**Stress-induced-phosphoprotein 1 (STIP1), Homo sapiens (entries 1 to 270 of 1350)**

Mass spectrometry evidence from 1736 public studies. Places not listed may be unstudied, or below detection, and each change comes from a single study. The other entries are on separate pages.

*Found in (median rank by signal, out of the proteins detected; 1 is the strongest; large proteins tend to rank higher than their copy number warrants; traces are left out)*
• OCI-Ly1 cells  #14 of 7900 (1 study)
• Hep3B2.1-7 cells  #19 of 6600 (1 study)
• RC-K8 cells  #22 of 7800 (1 study)
• U1 cells (Homo sapiens with Human immunodeficiency virus 1)  #22 of 6400 (1 study)
• KMS-34 cells  #19 of 4700 (1 study)
• HLE-B3 cells  #20 of 4600 (1 study)
• iPSC-derived neuronal cells  #28 of 7600 (1 study)
• HaCaT cells (Homo sapiens with Human alphaherpesvirus 1)  #27 of 5800 (1 study)
• osteosarcoma cells  #30 of 7100 (1 study)
• MDA-MB-436 cells  #15 of 1600 (1 study)
• cancer cell lines  #31 of 6900 (2 studies)
• HFFF2 cells (Homo sapiens with Human betaherpesvirus 5)  #32 of 6800 (1 study)
• RS4;11 cells  #30 of 5800 (1 study)
• NALM-6 cells  #37 of 8100 (1 study)
• NCI-H1568 cells  #35 of 7200 (1 study)
• SNU-423 cells  #35 of 6600 (1 study)
• giant cell tumor of bone cells  #37 of 7000 (1 study)
• A549 cells (Homo sapiens with Simian adenovirus Y25 with Severe acute respiratory syndrome coronavirus 2)  #36 of 6400 (1 study)
• SNU-C5 cells (Homo sapiens with Escherichia coli)  #44 of 9100 (1 study)
• SNU-C5 cells  #42 of 8000 (1 study)
• MCF7 and T47D cells  #41 of 7400 (1 study)
• embryoid bodies  #41 of 7200 (1 study)
• GSC456 glioblastoma stem cells  #41 of 7000 (1 study)
• KG-1a cells  #40 of 6000 (1 study)
• mammary epithelial and breast cancer cell lines  #34 of 4300 (1 study)
• KM12L4a cells  #39 of 5600 (1 study)
• VCaP cells  #42 of 6300 (2 studies, 25 to 58)
• fibroblasts (Homo sapiens with human cytomegalovirus)  #43 of 6600 (1 study)
• pericytes (Homo sapiens with Human immunodeficiency virus 1 with Severe acute respiratory syndrome coronavirus 2)  #45 of 6500 (1 study)
• SET-2 cells  #43 of 5900 (1 study)
• HEL92.1.7 cells  #45 of 5800 (1 study)
• Kasumi-1 cells  #42 of 5000 (2 studies, 28 to 56)
• HEK293T cells (Homo sapiens with Severe acute respiratory syndrome coronavirus 2)  #43 of 5200 (1 study)
• THP-1 macrophages (Homo sapiens with Vaccinia virus)  #51 of 7200 (1 study)
• pericytes (Homo sapiens with Severe acute respiratory syndrome coronavirus 2)  #49 of 6500 (1 study)
• SKM-1 cells  #49 of 6000 (1 study)
• OV81.2 cells  #55 of 7200 (1 study)
• RKO cells  #47 of 5200 (9 studies, middle half 41 to 51)
• OKF6/TERT1 cells  #42 of 4100 (1 study)
• MM6 cells  #52 of 5900 (1 study)
• cervical squamous cell carcinoma cells  #54 of 6300 (1 study)
• JeKo-1 cells  #51 of 5500 (1 study)
• iPSC-derived retinal pigment epithelium  #60 of 7600 (1 study)
• Huh7 cells (Homo sapiens with SARS coronavirus)  #56 of 6500 (1 study)
• 293T cells (Homo sapiens with Severe acute respiratory syndrome coronavirus 2)  #61 of 7600 (1 study)
• BT-474 cells  #54 of 5800 (4 studies, 9 to 96)
• AC16 cells (Homo sapiens with Severe acute respiratory syndrome coronavirus 2)  #47 of 4400 (1 study)
• lymphoma cell lines  #68 of 9100 (1 study)
• A549-hACE2 cells (Homo sapiens with Severe acute respiratory syndrome coronavirus 2)  #59 of 6700 (1 study)
• LS180 cells  #76 of 11000 (1 study)
• CHME3 cells  #45 of 3800 (1 study)
• TT cells  #66 of 8100 (1 study)
• SeAx cells  #44 of 3500 (1 study)
• ES-2 cells  #52 of 4800 (1 study)
• SK-N-SH cells (Homo sapiens with Severe acute respiratory syndrome coronavirus 2)  #51 of 4600 (1 study)
• OCI-AML5 cells  #58 of 5900 (1 study)
• LM2 cells  #65 of 7400 (1 study)
• OCI-AML2 cells  #59 of 6100 (1 study)
• ovarian clear cell carcinoma cells  #60 of 6100 (1 study)
• iPSC-derived neural cells  #70 of 8300 (1 study)
• iPSC-derived astrocytes (Homo sapiens with JC polyomavirus)  #67 of 7600 (1 study)
• SIG-M5 cells  #59 of 5800 (1 study)
• A549-hACE2 cells  #64 of 6700 (1 study)
• BT-549 cells  #60 of 5900 (4 studies, 41 to 270)
• TEX cells  #65 of 6800 (1 study)
• KG-1 cells  #62 of 6000 (1 study)
• HK-2 cells (Homo sapiens with Severe acute respiratory syndrome coronavirus 2)  #53 of 4300 (1 study)
• PLB-985 cells  #62 of 5900 (1 study)
• LNCaP-abl cells  #35 of 1900 (1 study)
• testis  #50 of 3900 (2 studies, 30 to 71)
• RD cells (Homo sapiens with Enterovirus A71)  #42 of 2600 (1 study)
• Mono-Mac-6 cells  #64 of 6000 (1 study)
• stem cell-derived islets  #57 of 4700 (1 study)
• KBM-7 cells  #73 of 7500 (1 study)
• urothelial tumoroids  #52 of 3800 (1 study)
• UT-7 cells  #65 of 5900 (1 study)
• Caco-2 cells (Homo sapiens with Severe acute respiratory syndrome coronavirus 2)  #61 of 5100 (4 studies, 33 to 120)
• MRC-5 cells (Homo sapiens with Simian adenovirus Y25 with Severe acute respiratory syndrome coronavirus 2)  #68 of 5900 (1 study)
• chorionic villus  #23 of 680 (1 study)
• naive pluripotent stem cells  #58 of 4300 (1 study)
• SD-1 cells  #67 of 5700 (1 study)
• low-grade serous ovarian carcinoma cell lines  #66 of 5500 (1 study)
• MDA-MB-468 cells  #67 of 5600 (5 studies, 57 to 100)
• LPS141 cells  #73 of 6600 (1 study)
• retinal pigment epithelium  #76 of 7100 (1 study)
• SiHa cells (Homo sapiens with Human papillomavirus type 16)  #57 of 3900 (1 study)
• PL-21 cells  #69 of 5700 (1 study)
• renal proximal tubular epithelial cells  #79 of 7500 (1 study)
• urothelial cells (Homo sapiens with BK polyomavirus)  #79 of 7500 (1 study)
• renal proximal tubular epithelial cells (Homo sapiens with BK polyomavirus)  #79 of 7500 (1 study)
• urothelial cells  #79 of 7500 (1 study)
• HCT116 cells  #66 of 5100 (34 studies, middle half 52 to 110)
• HFFF-TERT fibroblasts (Homo sapiens with Human betaherpesvirus 5)  #78 of 7000 (2 studies, 31 to 120)
• differentiated neural progenitor cells  #72 of 5900 (1 study)
• MEL202 R625G-DEG cells  #84 of 7900 (1 study)
• NB4 cells  #66 of 4900 (2 studies, 59 to 74)
• 1BR3-hTERT cells  #82 of 7400 (1 study)
• HEK293T cells (Homo sapiens with Human immunodeficiency virus 1)  #27 of 800 (1 study)
• H1299 cells  #82 of 7300 (3 studies, 52 to 220)
• Expi293F cells  #56 of 3400 (1 study)
• luminal progenitor cells  #74 of 5800 (1 study)
• WM239A cells  #82 of 7200 (1 study)
• EGI-1 cells  #74 of 5800 (1 study)
• Calu-3 cells (Homo sapiens with Severe acute respiratory syndrome coronavirus 2)  #84 of 7400 (4 studies, 37 to 210)
• BeWo b30 cells  #62 of 4000 (1 study)
• A2780 cells  #77 of 6100 (4 studies, 28 to 200)
• SW480 and SW620 cells  #60 of 3700 (1 study)
• ME-1 cells  #76 of 5800 (1 study)
• internal thoracic artery endothelial cells  #55 of 3000 (1 study)
• Hs 578T cells  #76 of 5600 (2 studies, 38 to 110)
• B-ALL cells  #43 of 1800 (1 study)
• osteoblasts  #85 of 7100 (1 study)
• 92-1 cells  #55 of 2900 (1 study)
• GP2d cells  #80 of 6200 (1 study)
• SKOV3-IP1 cells  #81 of 6300 (1 study)
• iPSC-derived myoblasts  #78 of 5700 (1 study)
• MOLT-4 cells  #77 of 5600 (2 studies, 49 to 100)
• stem cell-derived cerebral organoids  #77 of 5600 (1 study)
• SW1990 cells  #87 of 7000 (1 study)
• cultured cancer cells  #99 of 8300 (1 study)
• LS174T cells  #75 of 4700 (2 studies, 52 to 98)
• OE33 cells  #74 of 4600 (2 studies, 45 to 100)
• MEG-01 cells  #94 of 7300 (2 studies, 50 to 140)
• C-28/I2 cells  #68 of 3800 (1 study)
• NCI-H838 cells  #62 of 3100 (1 study)
• SK-N-BE(2) cells (Homo sapiens with Human alphaherpesvirus 3)  #83 of 5600 (1 study)
• Ewing sarcoma cells  #95 of 7300 (1 study)
• A549-ACE2 cells  #84 of 5700 (3 studies, 30 to 190)
• dermal microvascular endothelial cells  #92 of 6700 (2 studies, 90 to 94)
• H9 embryonic stem cells  #76 of 4600 (1 study)
• urothelial tumor cells  #69 of 3700 (1 study)
• K029A cells  #92 of 6600 (1 study)
• 293T cells  #83 of 5400 (2 studies, 61 to 100)
• kidney tubular epithelial cells  #110 of 9200 (1 study)
• fibroblasts (Homo sapiens with Murine respirovirus)  #99 of 7300 (1 study)
• MIA PaCa-2 cells  #83 of 5100 (13 studies, middle half 72 to 180)
• UPMM3 cells  #66 of 3200 (1 study)
• LS1034 cells  #100 of 7900 (1 study)
• CD34+ hematopoietic stem/progenitor cells  #98 of 7000 (1 study)
• HCT-15 cells  #90 of 5900 (2 studies, 3 to 180)
• A549-ACE2 cells (Homo sapiens with Severe acute respiratory syndrome coronavirus 2)  #89 of 5700 (3 studies, 29 to 200)
• MM.1S cells  #89 of 5600 (8 studies, middle half 61 to 130)
• MDA-MB-231-LM2 cells  #89 of 5600 (1 study)
• triple-negative breast cancer cells  #57 of 2300 (1 study)
• NB1 cells  #110 of 8300 (2 studies, 38 to 180)
• trophectoderm-like cells  #110 of 8600 (1 study)
• NT2-D1 cells  #85 of 4800 (1 study)
• HUVEC-CS cells  #95 of 5900 (1 study)
• HFFF-TERT fibroblasts  #100 of 6900 (2 studies, 75 to 130)
• activated CD4+ T cells  #73 of 3400 (1 study)
• Jurkat cells  #88 of 5000 (20 studies, middle half 48 to 120)
• RMG-1 cells  #63 of 2500 (1 study)
• SK-MEL-239 cells  #86 of 4700 (1 study)
• Ewing sarcoma xenograft tumors (Homo sapiens with Mus musculus)  #94 of 5600 (1 study)
• oocytes  #55 of 1900 (1 study)
• UPMM2 cells  #69 of 3000 (1 study)
• Calu-3 cells  #110 of 7400 (2 studies, 93 to 130)
• trophoblast stem cells  #92 of 5200 (2 studies, 62 to 120)
• NCI-H1650 cells  #74 of 3300 (1 study)
• SK-BR-3 cells  #96 of 5600 (3 studies, 77 to 150)
• RPMI-8226 cells  #90 of 4900 (3 studies, 22 to 110)
• A549 cells (Homo sapiens with Human adenovirus C serotype 5)  #97 of 5600 (1 study)
• HFFF-TERT fibroblasts (Homo sapiens with Vaccinia virus)  #110 of 6900 (2 studies, 67 to 150)
• DLD-1 cells  #80 of 3800 (9 studies, middle half 69 to 180)
• astrocytes (Homo sapiens with Severe acute respiratory syndrome coronavirus 2)  #97 of 5600 (1 study)
• pluripotent stem cell-derived neurons  #83 of 4100 (1 study)
• GAMG cells  #110 of 7000 (2 studies, 74 to 140)
• Huh7 cells (Homo sapiens with Severe acute respiratory syndrome coronavirus 2)  #100 of 5900 (2 studies, 44 to 160)
• gastric cancer cell lines  #110 of 7500 (1 study)
• pancreatic cancer cell lines  #78 of 3500 (1 study)
• T47D cells  #86 of 4300 (8 studies, middle half 63 to 100)
• PC-3 cells  #100 of 5800 (10 studies, middle half 78 to 130)
• JJN-3 cells  #120 of 8400 (1 study)
• WM-266-4 cells  #66 of 2500 (1 study)
• KM12C cells  #110 of 6800 (1 study)
• THP-1 cells (Homo sapiens with Mycobacterium marinum)  #74 of 3100 (1 study)
• HFFF2 cells  #110 of 6700 (1 study)
• COR-L24 cells  #120 of 8500 (1 study)
• 1321N1 cells  #140 of 11000 (1 study)
• skin-derived mast cells  #86 of 4100 (1 study)
• A431/CCKBR cells  #80 of 3500 (1 study)
• K562 cells  #100 of 5900 (23 studies, middle half 80 to 180)
• ML-2 cells  #100 of 5800 (1 study)
• IGROV1 cells  #98 of 5200 (1 study)
• A549 cells  #110 of 6200 (33 studies, middle half 62 to 170)
• NCI-H929 cells  #130 of 8500 (1 study)
• astrocytes (Homo sapiens with Human immunodeficiency virus 1 with Severe acute respiratory syndrome coronavirus 2)  #100 of 5600 (1 study)
• OECM-1 cells  #110 of 6700 (1 study)
• embryo  #48 of 1200 (1 study)
• Panc 10.05 cells  #100 of 5500 (1 study)
• medulloblastoma tumor  #130 of 8300 (1 study)
• SEM cells  #130 of 8100 (1 study)
• EOL-1 cells  #110 of 5900 (1 study)
• HEK293T cells (Homo sapiens with Human immunodeficiency virus 2)  #40 of 820 (1 study)
• LX-2 cells  #120 of 7300 (2 studies)
• cortical organoids  #99 of 4800 (5 studies, 47 to 230)
• NIH:OVCAR-3 cells  #100 of 4900 (1 study)
• SW480 cells  #120 of 6500 (9 studies, middle half 69 to 150)
• KM12SM cells  #120 of 6700 (1 study)
• Flp-In 293 cells  #130 of 7700 (1 study)
• PNT1A cells  #110 of 5300 (1 study)
• EBC-1 cells  #100 of 5000 (2 studies, 51 to 160)
• SW620 cells  #100 of 5000 (6 studies, 37 to 160)
• SU.86.86 cells  #130 of 7900 (1 study)
• MD55A3 cells  #130 of 7700 (1 study)
• CD8+ CAR-T cells  #120 of 6400 (1 study)
• A375R cells  #110 of 5600 (1 study)
• HEK293T cells  #100 of 4900 (49 studies, middle half 50 to 150)
• OVCAR-8 cells  #120 of 6000 (3 studies, 120 to 140)
• U251 cells  #110 of 5400 (3 studies, 83 to 110)
• CCRF-CEM cells  #91 of 3600 (1 study)
• A375 cells  #110 of 5500 (15 studies, middle half 80 to 160)
• MDA-MB-231 cells  #98 of 4100 (40 studies, middle half 59 to 170)
• LUHMES cells  #100 of 4700 (2 studies, 46 to 160)
• pericytes  #120 of 6500 (1 study)
• A549 cells (Homo sapiens with Influenza A virus)  #130 of 7100 (4 studies, 89 to 200)
• AsPC-1 cells  #97 of 4000 (3 studies, 79 to 150)
• glioma stem cells  #130 of 7000 (3 studies, 93 to 410)
• H1792 cells  #83 of 2900 (1 study)
• A1847 cells  #100 of 4400 (1 study)
• Huh7 cells (Homo sapiens with MERS coronavirus)  #130 of 6900 (1 study)
• neural stem cells  #140 of 8400 (2 studies, 120 to 170)
• KARPAS-45 cells  #91 of 3400 (1 study)
• pancreatic duct-like organoids  #110 of 5200 (2 studies, 58 to 170)
• OVSAHO cells  #110 of 5000 (1 study)
• UPMD2 cells  #89 of 3200 (1 study)
• neural progenitor cells  #120 of 5700 (5 studies, 100 to 260)
• SUM159PT cells  #120 of 5600 (6 studies, 39 to 240)
• QH cells  #95 of 3500 (1 study)
• pancreatic neuroendocrine neoplasm  #130 of 7000 (1 study)
• induced neurons  #120 of 5900 (5 studies, 100 to 380)
• aortic smooth muscle cells  #120 of 5300 (1 study)
• neuroblastoma cells  #64 of 1600 (3 studies, 38 to 180)
• cerebral organoids  #120 of 5400 (9 studies, middle half 90 to 160)
• OMM2.5 cells  #94 of 3400 (1 study)
• colon cancer cells  #130 of 6100 (1 study)
• SK-OV-3 cells  #95 of 3400 (6 studies, 22 to 220)
• THP-1 macrophages  #92 of 3200 (11 studies, middle half 65 to 120)
• U-937 cells  #120 of 5400 (6 studies, 9 to 360)
• midbrain organoids  #110 of 4400 (2 studies, 62 to 150)
• CD4+CCR6+ T cells  #120 of 5000 (1 study)
• HAP1 cells  #140 of 7000 (12 studies, middle half 58 to 190)
• A549 cells (Homo sapiens with Severe acute respiratory syndrome coronavirus 2)  #100 of 4100 (4 studies, 43 to 220)
• pancreatic β-like cell spheroids  #81 of 2400 (1 study)
• WPMY-1 cells  #93 of 3100 (1 study)
• HT-29 cells  #140 of 7100 (6 studies, 31 to 1300)
• dorsolateral prefrontal cortex  #90 of 2800 (1 study)
• induced regulatory T cells  #100 of 3500 (1 study)
• tumor  #130 of 6200 (1 study)
• P12-ICHIKAWA cells  #98 of 3300 (1 study)
• DAOY cells  #130 of 5900 (2 studies, 67 to 200)
• LN-18 cells  #82 of 2300 (1 study)
• T-ALL cells  #120 of 4800 (2 studies, 21 to 220)
• MCF7 cells  #110 of 4200 (37 studies, middle half 72 to 160)
• U-87 MG cells  #120 of 5200 (4 studies, 72 to 1300)
• Panc-1 cells  #130 of 5300 (9 studies, middle half 90 to 140)
• HEK293 Flp-In cells  #160 of 8400 (1 study)
• ABC-1 cells  #100 of 3300 (1 study)
• medulloblastoma  #150 of 7700 (2 studies, 120 to 190)
• SQ20B cells  #100 of 3200 (1 study)
• HEK293A cells  #120 of 4400 (1 study)
• A549 cells (Homo sapiens with Influenza B virus)  #130 of 5300 (1 study)
• 22Rv1 cells  #130 of 5100 (9 studies, middle half 93 to 210)
• SF188 cells  #94 of 2800 (1 study)
• MOLT-16 cells  #100 of 3400 (1 study)
• N/TERT keratinocytes  #120 of 4700 (1 study)
• telencephalic organoids  #140 of 5900 (1 study)
• OCI cells  #97 of 2900 (1 study)
• induced pluripotent stem cells  #150 of 7000 (20 studies, middle half 130 to 200)
• EA.hy926 cells  #160 of 7900 (2 studies, 150 to 170)